## ypfJ – Zinc metalloprotease in Pseudomonas putida

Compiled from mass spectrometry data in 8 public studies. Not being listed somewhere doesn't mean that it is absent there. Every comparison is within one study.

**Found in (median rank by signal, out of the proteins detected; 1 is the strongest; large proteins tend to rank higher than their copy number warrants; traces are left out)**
- cultured cells — no. 1100 of 2100 (8 studies, middle half 870 to 1100)

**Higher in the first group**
- Pseudomonas putida KT2440 CRISPRi strains engineered for isoprenol production; CRISPRi PP_0368+PP_0751+PP_0812+PP_0815 vs control strain: 1.9-fold (n=3)
- Pseudomonas putida KT2440 CRISPRi strains engineered for isoprenol production; CRISPRi PP_0368+PP_0812+PP_0813+PP_0815 vs control strain: 2.1-fold (n=3)
- Pseudomonas putida KT2440 CRISPRi strains engineered for isoprenol production; CRISPRi PP_0751+PP_0815+PP_4189 vs control strain: 1.6-fold (n=3)
- Pseudomonas putida KT2440 CRISPRi strains engineered for isoprenol production; CRISPRi PP_0812+PP_0815+PP_4189 vs control strain: 1.8-fold (n=3)
- Pseudomonas putida KT2440 CRISPRi strains engineered for isoprenol production; CRISPRi PP_0813+PP_0814+PP_0815 vs control strain: 2.8-fold (n=3)

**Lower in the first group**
- engineered Pseudomonas putida KT2440 strain grown in M9 minimal medium; L-malate added to D-alanine vs D-alanine alone: 2.1-fold (n=3)
- Pseudomonas putida KT2440 CRISPRi strains engineered for isoprenol production; CRISPRi PP_0368+PP_0751+PP_4189 vs control strain: 1.8-fold (n=3)
- Pseudomonas putida KT2440 CRISPRi strains engineered for isoprenol production; CRISPRi PP_0751+PP_1317 vs control strain: 1.9-fold (n=3)
- Pseudomonas putida KT2440 CRISPRi strains engineered for isoprenol production; CRISPRi PP_0751+PP_2136 vs control strain: 2.3-fold (n=3)